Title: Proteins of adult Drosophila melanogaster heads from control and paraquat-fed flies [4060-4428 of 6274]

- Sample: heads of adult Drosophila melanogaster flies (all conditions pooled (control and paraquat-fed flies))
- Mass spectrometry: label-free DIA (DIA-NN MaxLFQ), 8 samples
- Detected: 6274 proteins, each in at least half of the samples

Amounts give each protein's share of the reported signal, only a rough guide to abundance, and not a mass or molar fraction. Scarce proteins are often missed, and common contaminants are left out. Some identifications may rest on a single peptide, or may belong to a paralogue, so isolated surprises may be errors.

rank	gene	name	share (ppm)
4060	Egfr	Epidermal growth factor receptor	16
4061	mRpS33	Small ribosomal subunit protein mS33	16
4062	Irc	GH11385p	16
4063	Dmel\CG2121	Uncharacterized protein, isoform B	16
4064	CT18477	GH08155p	16
4065	Eip93F	Ecdysone-induced protein 93F, isoform C	16
4066	Lkb1	Non-specific serine/threonine protein kinase	16
4067	TBC1D16	FI04439p	16
4068	Dmel\CG9986	LD27564p	16
4069	EP(2)2054	RNA helicase	16
4070	Dmel\CG34150	Complex III assembly factor LYRM7	16
4071	Dmel\CG5783	GH05617p	16
4072	dysc	Dyschronic, isoform G	16
4073	mim	Missing-in-metastasis, isoform F	16
4074	Dmel\CG14777	IP10007p	16
4075	anon-WO0172774.118	LD21662p	16
4076	Dmel\CG43273	Uncharacterized protein, isoform A	16
4077	CG14621	Solute carrier family 35 member E1 homolog	16
4078	or	Adaptor protein complex AP-3 small chain sigma3	15
4079	anon-WO0140519.10	SCP domain-containing protein	15
4080	l(3)72Dp	Folate gamma-glutamyl hydrolase	15
4081	Dmel\CG10338	FI20169p1	15
4082	Taf9	Transcription initiation factor TFIID subunit 9	15
4083	tyf	Twenty-four, isoform B	15
4084	Dmel\CG7900	Amidase domain-containing protein	15
4085	obst-B	BcDNA.GH02976	15
4086	CG32780	Oligopeptide transporter 1	15
4087	Ythdc1	YTH domain-containing protein 1	15
4088	Ass	Argininosuccinate synthase	15
4089	drongo	Drongo, isoform F	15
4090	Als2	Alsin homolog	15
4091	l(3)02640	Hydroxymethylbilane synthase	15
4092	BcDNA:LD06317	GEO05053p1	15
4093	Oct-TyrR	Tyramine/octopamine receptor	15
4094	imd	Protein immune deficiency	15
4095	htk	Hat-trick, isoform D	15
4096	Rh2	Opsin Rh2	15
4097	dop	Non-specific serine/threonine protein kinase	15
4098	Best2	Bestrophin 2	15
4099	Cnep1r2	Nuclear envelope phosphatase-regulatory subunit 1 homolog	15
4100	sff	Sugar-free frosting, isoform A	15
4101	Dmel\CG10376	SD03870p	15
4102	Dmel\CG15343	Pyridoxal 5'-phosphate synthase	15
4103	fand	Pre-mRNA-splicing factor syf1 homolog	15
4104	MsR1	Myosuppressin receptor 1, isoform B	15
4105	Dnz1	Palmitoyltransferase	15
4106	RPA3	GEO08380p1	15
4107	Gbp2	GH14572p	15
4108	mRpL18	Large ribosomal subunit protein uL18m	15
4109	BcDNA:RH70879	GEO08457p1	15
4110	isoQC	Glutaminyl-peptide cyclotransferase	15
4111	Dmel\CG1265	Solute carrier family 66 member 3	15
4112	Ptp10D	Tyrosine-protein phosphatase 10D	15
4113	AOX4	Aldehyde oxidase 4	15
4114	Nuak	Nuak1 ortholog, isoform M	15
4115	Dmel\CG30389	Uncharacterized protein, isoform E	15
4116	Gasp	Gasp, isoform A	15
4117	Pi3K59F	Phosphatidylinositol 3-kinase catalytic subunit type 3	15
4118	Dmel\CG11178	LD19061p	15
4119	MAN1	Inner nuclear membrane protein Man1	15
4120	Ttc19	Tetratricopeptide repeat protein 19 homolog, mitochondrial	15
4121	thoc5	THO complex subunit 5	15
4122	GstE8	Glutathione S transferase E8, isoform A	15
4123	Dmel\CG10375	LD07883p	15
4124	CG3558	FHIP family protein CG3558	15
4125	hrg	Polynucleotide adenylyltransferase	15
4126	Rrp4	Ribosomal RNA-processing protein 4	15
4127	Dmel\CG6293	LD30822p	15
4128	CG10162	Tr-type G domain-containing protein	15
4129	dUTPase	Deoxyuridine 5'-triphosphate nucleotidohydrolase	15
4130	ash2	Set1/Ash2 histone methyltransferase complex subunit ASH2	15
4131	enc	Protein encore	15
4132	CG12258	LD33178p	15
4133	Dmel\CG2921	Sugar phosphate phosphatase	15
4134	mats	MOB kinase activator-like 1	15
4135	DCTN6-p27	Dynactin subunit 6	15
4136	Thg	Probable tRNA(His) guanylyltransferase	15
4137	Dmel\CG13658	CHK domain-containing protein	15
4138	l(3)80Fg	DnaJ homolog subfamily C member 16	15
4139	Dmel\CG15715	Zinc finger protein 706	15
4140	bon	Bonus, isoform C	15
4141	Nans	N-acetylneuraminate-9-phosphate synthase	15
4142	6959	Uncharacterized protein, isoform A	15
4143	Sou	GH10162p	15
4144	Pkcdelta	Putative protein kinase C delta type homolog	15
4145	BcDNA:GH21254	Uncharacterized protein	15
4146	Dmel\CG7011	Endoplasmic reticulum-Golgi intermediate compartment protein 3	15
4147	Cep97	Centrosomal protein 97kDa, isoform B	15
4148	aus	Argus, isoform A	15
4149	Ythdf	YTH domain-containing family protein	15
4150	RabX6	RabX6, isoform B	15
4151	Bet1	Blocked early in transport 1, isoform A	15
4152	SCCRO	DCN1-like protein 1	15
4153	Ltn1	E3 ubiquitin-protein ligase listerin	15
4154	CG2691	RRP12-like protein	15
4155	mRpL21	Mitochondrial ribosomal protein L21, isoform A	15
4156	Dmel\CG4806	LD27920p	15
4157	BtbVII	BTB-protein-VII, isoform F	15
4158	CG6179	Nitric oxide synthase-interacting protein homolog	15
4159	Dmel\CG12279	Sulfurtransferase	15
4160	stv	Starvin, isoform E	15
4161	Adcy1	Adenylate cyclase 1	15
4162	Lst8	Protein LST8 homolog	15
4163	Wdr82	WD repeat-containing protein 82	15
4164	adp	Adipose protein	15
4165	Listericin	FI09243p	15
4166	CG4953	Probable trafficking protein particle complex subunit 13 homolog	15
4167	Dd	CTD nuclear envelope phosphatase 1 homolog	15
4168	mRpL43	Mitochondrial ribosomal protein L43	15
4169	sdk	Protein sidekick	15
4170	Ance-4	Angiotensin-converting enzyme	15
4171	ncm	Pre-mRNA-splicing factor CWC22 homolog	15
4172	Achl	Achilles, isoform A	15
4173	Jarid2	Jumonji, AT rich interactive domain protein 2	15
4174	CG-6428	Asparaginase	15
4175	beat-IIb	Beaten path IIb, isoform A	15
4176	Acbp1	Acyl-CoA binding protein 1, isoform A	15
4177	SuUR	Protein suppressor of underreplication	15
4178	Pfdn2	Probable prefoldin subunit 2	15
4179	a5	Putative odorant-binding protein A5	15
4180	Mmp1	Matrix metalloproteinase 1, isoform C	15
4181	Rcd1	Reduction in Cnn dots 1, isoform E	15
4182	CAH5	Carbonic anhydrase	15
4183	Cyp9b1	Cytochrome P450 9b1	15
4184	crp	Activator protein 4	15
4185	Pak3	Non-specific serine/threonine protein kinase	15
4186	Membrin	Probable Golgi SNAP receptor complex member 2	15
4187	PIG-K	Putative GPI-anchor transamidase	15
4188	alpha-Catr	Alpha-catenin related, isoform C	15
4189	Fpgs	Folylpolyglutamate synthase	15
4190	SmF	Small nuclear ribonucleoprotein F	15
4191	natalisin	Natalisin, isoform D	15
4192	csw	Tyrosine-protein phosphatase corkscrew	15
4193	Dmel\CG5114	Uncharacterized protein, isoform B	15
4194	Dmel\CG6231	FI18650p1	15
4195	f-cup	Flyers-cup, isoform F	15
4196	RabGGTa	Geranylgeranyl transferase type-2 subunit alpha	15
4197	MFS17	Major facilitator superfamily transporter 17, isoform F	15
4198	brun	Protein brunelleschi	15
4199	Dhc98D	Dynein heavy chain at 89D, isoform B	15
4200	clt	Cricklet	15
4201	Dmel\CG7829	trypsin	15
4202	Nup35	Nucleoporin Nup35	15
4203	gprs	Serine-enriched protein	14
4204	fred	Friend of echinoid, isoform H	14
4205	Dmel\CG8441	LD38910p	14
4206	Dmel\CG16812	LD36945p	14
4207	galla-1	MIP18 family protein galla-1	14
4208	5-HT1A	5-hydroxytryptamine receptor 2A	14
4209	Dmel\CG34327	FI17379p1	14
4210	Dmel\CG32163	N-acetyltransferase domain-containing protein 1	14
4211	Dmel\CG14450	RE67859p	14
4212	inaE	Inactivation no afterpotential E, isoform E	14
4213	Cad87A	Cadherin-87A	14
4214	Pus7	Pseudouridylate synthase 7 homolog	14
4215	vtd	FI11703p	14
4216	Ns2	Nucleolar GTP-binding protein 2	14
4217	CG14100	rRNA methyltransferase 3, mitochondrial	14
4218	Dmel\CG12123	GH02722p	14
4219	Dmel\CG33120	GH11223p	14
4220	js	Jiangshi, isoform A	14
4221	Dmel\CG11586	LD44732p	14
4222	Axs	Anoctamin	14
4223	teq	Tequila, isoform G	14
4224	Pfdn5	Probable prefoldin subunit 5	14
4225	Mettl1	tRNA (guanine-N(7)-)-methyltransferase	14
4226	Dmel\CG3008	Serine/threonine-protein kinase RIO3	14
4227	Bem46	Bem46	14
4228	Octbeta1R	Octopamine receptor beta-1R	14
4229	mtt	Mangetout, isoform G	14
4230	fry	Protein furry	14
4231	Dmel\CG1941	Acyltransferase	14
4232	Chi	Chip, isoform B	14
4233	yin	Peptide transporter family 1	14
4234	Pcf11	Pre-mRNA cleavage complex 2 protein Pcf11	14
4235	Cyp6a8	Cytochrome P450 6a8	14
4236	Tbc1d22	LD44506p	14
4237	Dmel\CG1407	Palmitoyltransferase	14
4238	X11Lbeta	X11Lbeta, isoform A	14
4239	Nab2	Zinc finger CCCH domain-containing protein 14	14
4240	Dmel\CG13126	RE01590p	14
4241	tex	FI07663p	14
4242	Dmel\CG14277	Uncharacterized protein, isoform A	14
4243	XRCC1	FI04011p	14
4244	ATP7	P-type Cu(+) transporter	14
4245	scaf	Inactive serine protease scarface	14
4246	Pop2	Poly(A)-specific ribonuclease	14
4247	Brms1	BRMS1 transcriptional repressor	14
4248	lgs	Protein BCL9 homolog	14
4249	Eph	Receptor protein-tyrosine kinase	14
4250	Taf4	Transcription initiation factor TFIID subunit 4	14
4251	Dmel\CG5144	Arginine kinase	14
4252	Efr	Endoplasmic reticulum GDP-fucose transporter	14
4253	SF1	Branchpoint-bridging protein	14
4254	NELF-B	Negative elongation factor B	14
4255	Dmel\CG8419	FI06716p	14
4256	Khc-73	Kinesin heavy chain 73, isoform E	14
4257	Neos	Neosin, isoform A	14
4258	TotX	Protein Turandot X	14
4259	Mocs1	Molybdenum cofactor biosynthesis protein 1	14
4260	CG13013	GH04692p	14
4261	Psn	Presenilin homolog	14
4262	Cog4	Conserved oligomeric Golgi complex subunit 4	14
4263	Der-2	Derlin	14
4264	JhI-21	Amino acid transporter protein JHI-21	14
4265	tamo	Protein tamozhennic	14
4266	Dmel\CG32640	J domain-containing protein	14
4267	eIF2D	Eukaryotic translation initiation factor 2D	14
4268	List	Transporter	14
4269	Hsl	Hormone-sensitive lipase, isoform A	14
4270	Dmel\CG31268	Uncharacterized protein, isoform A	14
4271	RabGGTb	Geranylgeranyl transferase type-2 subunit beta	14
4272	Dmel\CG2608	LD19544p	14
4273	wde	BcDNA.LD26050	14
4274	nompA	No mechanoreceptor potential A, isoform A	14
4275	Ptp4E	Protein-tyrosine-phosphatase	14
4276	CysRS-m	Cysteinyl-tRNA synthetase	14
4277	Irbp	ATP-dependent DNA helicase 2 subunit 1	14
4278	Brat1	Integrator complex assembly factor Brat1	14
4279	B4	B4, isoform A	14
4280	CG13851	RT01151p	14
4281	CG5033	Ribosome biogenesis protein BOP1 homolog	14
4282	Dmel\CG42361	Uncharacterized protein	14
4283	Pus1	Pseudouridine synthase 1, isoform B	14
4284	CG3568	ADP-ribosylarginine hydrolase CG3568	14
4285	DNAlig3	DNA ligase	14
4286	XNP	Transcriptional regulator ATRX homolog	14
4287	Dmel\CG10877	LP04613p	14
4288	Appl	Amyloid-beta-like protein	14
4289	Mgrn1	RING-type E3 ubiquitin transferase	14
4290	Smyd4-4	Protein-lysine N-methyltransferase SMYD4	14
4291	dmGlut	Dietary and metabolic glutamate transporter	14
4292	Usp1	BcDNA.LD22910	14
4293	PIG-X	Phosphatidylinositol-glycan biosynthesis class X protein	14
4294	Arl2	ADP-ribosylation factor-like protein 2	14
4295	Grx5	Glutaredoxin-related protein 5, mitochondrial	14
4296	EG:BACR7A4.12	RE52086p	14
4297	l(1)G0004	RNA-binding protein pno1	14
4298	FRG1	Protein FRG1 homolog	14
4299	CT22143	IP11255p	14
4300	Dmel\CG13659	IP11858p	14
4301	Jhbp12	Juvenile hormone binding protein 12	14
4302	Dmel\CG5731	Alpha-galactosidase	14
4303	C3G	Guanine nucleotide-releasing factor 2	14
4304	Vps13D	Intermembrane lipid transfer protein Vps13D	14
4305	Dmel\CG16700	FI17861p1	14
4306	Dmel\CG7239	RE17389p	14
4307	Dmel\CG1673	Branched-chain-amino-acid aminotransferase	14
4308	Pkg21D	cGMP-dependent protein kinase, isozyme 1	14
4309	Sk2	sphingosine kinase	14
4310	Vps15	Vacuolar protein sorting 15, isoform A	14
4311	mRpL4	Large ribosomal subunit protein uL4m	14
4312	Dmel\CG10463	tRNA-dihydrouridine(47) synthase	14
4313	RfC38	Replication factor C 38kD subunit, isoform A	14
4314	Cog8	Conserved oligomeric Golgi complex subunit 8	14
4315	Dmel\CG14285	WD_REPEATS_REGION domain-containing protein	14
4316	Dmel\CG6928	LD07878p	14
4317	Rbpn-5	LD23155p	14
4318	U3-55K	LD17611p	14
4319	CG12167	Uncharacterized protein, isoform D	14
4320	Rab3GAP1	Rab3 GTPase-activating protein catalytic subunit	14
4321	Dmel\CG2747	HEAT repeat-containing protein 5A	14
4322	Tbp	TATA-box-binding protein	14
4323	Dmel\CG42240	Uncharacterized protein, isoform B	14
4324	htt	Huntingtin, isoform A	14
4325	baf	Barrier-to-autointegration factor	13
4326	Dmel\CG4853	FI05912p	13
4327	Cht2	Probable chitinase 2	13
4328	fidipidine	Coiled-coil domain-containing protein 93	13
4329	LpR2	Very low-density lipoprotein receptor	13
4330	GYCb100B	LD24894p	13
4331	IntS4	Integrator complex subunit 4	13
4332	drn	Doctor no, isoform B	13
4333	fus	RNA-binding protein fusilli	13
4334	eag	Potassium voltage-gated channel protein eag	13
4335	Dmel\CG42788	Uncharacterized protein, isoform B	13
4336	CG7872	DnaJ homolog subfamily C member 25 homolog	13
4337	dpr14	Defective proboscis extension response 14, isoform A	13
4338	pcm	5'-3' exoribonuclease 1	13
4339	SerRS-m	Seryl-tRNA synthetase	13
4340	Cnot4	CCR4-NOT transcription complex subunit 4, isoform K	13
4341	PGRP-SA	Peptidoglycan-recognition protein SA	13
4342	DnaJ-60	DnaJ-like protein 60	13
4343	Iru	E3 ubiquitin-protein ligase Iruka	13
4344	Atet	ABC transporter expressed in trachea, isoform A	13
4345	Ehbp1	Eps15 homology domain containing protein-binding protein 1, isoform F	13
4346	Srr	L-serine deaminase	13
4347	Gbs-76A	Glycogen-binding subunit 76A	13
4348	CG12211	LD31543p	13
4349	hob	Protein hobbit	13
4350	ATbp	AT-rich binding protein	13
4351	ProRS-m	Prolyl-tRNA synthetase	13
4352	CG9783	Guanylate cyclase	13
4353	rad	Radish, isoform I	13
4354	Dmel\CG7556	GH07340p	13
4355	Vps39	Vacuolar protein sorting-associated protein 39 homolog	13
4356	Dmel\CG7168	LD28404p	13
4357	Dp	Transcription factor Dp	13
4358	Nep7	Neprilysin 7	13
4359	CG12822-PA	Uncharacterized protein, isoform A	13
4360	Lcp9	Larval cuticle protein 9	13
4361	Nin	Ninein homolog	13
4362	cdc14	Protein-tyrosine-phosphatase	13
4363	DIP-delta	Dpr-interacting protein delta, isoform D	13
4364	Rab3-GAP	Rab3 GTPase-activating protein non-catalytic subunit	13
4365	CG12432	Uncharacterized protein, isoform C	13
4366	dia	Protein diaphanous	13
4367	Dmel\CG3703	RE02292p	13
4368	HPS4	Hermansky-Pudlak syndrome 4, isoform A	13
4369	GCC185	FI04457p	13
4370	Tmep	IP17403p	13
4371	TfIIFbeta	General transcription factor IIF subunit 2	13
4372	CG1657	Receptor-mediated endocytosis protein 6 homolog	13
4373	B-H2	Homeobox protein B-H2	13
4374	l(2)34Fd	Nucleolar protein 10	13
4375	Pex11c	Peroxin 11c, isoform B	13
4376	unc-45	FI21225p1	13
4377	Deaf1	Deformed epidermal autoregulatory factor 1	13
4378	gukh	Wiskott-Aldrich syndrome protein family member	13
4379	Dh31-R	Diuretic hormone 31 receptor, isoform C	13
4380	HPS1	GH27401p	13
4381	Dmel\CG9752	Queuosine salvage protein	13
4382	SKI3	LP07472p	13
4383	simj	Simjang, isoform E	13
4384	fl(2)d	Pre-mRNA-splicing regulator female-lethal(2)D	13
4385	oys	Lysophospholipid acyltransferase 6	13
4386	Atg6	Beclin-1-like protein	13
4387	temp	LD45906p	13
4388	Mical	[F-actin]-monooxygenase Mical	13
4389	l(2)37Cb	RNA helicase	13
4390	gzl	E3 ubiquitin-protein ligase Godzilla	13
4391	TBC1D23	TBC1 domain family member 23	13
4392	kappaB-Ras	NF-kappa-B inhibitor-interacting Ras-like protein	13
4393	Syx6	HL02043p	13
4394	NdufAF1	Complex I intermediate-associated protein 30, mitochondrial	13
4395	RfC4	Replication factor C subunit 2	13
4396	EP2317	Uncharacterized protein, isoform A	13
4397	Phyhd1	Uncharacterized protein	13
4398	CG3817	RRP15-like protein	13
4399	hppy	Happyhour, isoform A	13
4400	Dmel\CG43394	Uncharacterized protein, isoform B	13
4401	MED27	Mediator of RNA polymerase II transcription subunit 27	13
4402	Klp31E	Kinesin-like protein at 31E, isoform A	13
4403	Dmel\CG15369	GEO12084p1	13
4404	MYPT-75D	LD46604p	13
4405	BcDNA:RH68528	RH68528p	13
4406	Rab19	Ras-related protein Rab-43	13
4407	Dmel\CG2100	GM13341p	13
4408	Dmel\CG42307	GH15104p1	13
4409	Pgant2	Polypeptide N-acetylgalactosaminyltransferase 2	13
4410	Atg16	Autophagy-related 16, isoform F	13
4411	Dmel\CG2065	NADP-retinol dehydrogenase	13
4412	Dmel\CG14712	LD43047p	13
4413	CT15890	Uncharacterized protein, isoform B	13
4414	Gnf1	Replication factor C subunit 1	13
4415	Dmel\CG8300	LP10445p	13
4416	wake	Wide awake	13
4417	l(3)87Df	Cytochrome c oxidase assembly protein COX20, mitochondrial	13
4418	Dmel\CG7806	LD42916p	13
4419	Dmel\CG12075	LP09875p	13
4420	l(3)07882	Nucleolar protein 14 homolog	13
4421	EG:125H10.1	SD17974p	13
4422	CG9545	LP11564p	13
4423	Dmel\CG17841	BcDNA.GH12326	13
4424	Dmel\CG6005	LD27322p	13
4425	Dmel\CG15611	Uncharacterized protein, isoform A	13
4426	GstD8	Glutathione S transferase D8	13
4427	pHCl-1	pH-sensitive chloride channel 1, isoform N	13
4428	Dmel\CG18787	C3H1-type domain-containing protein	13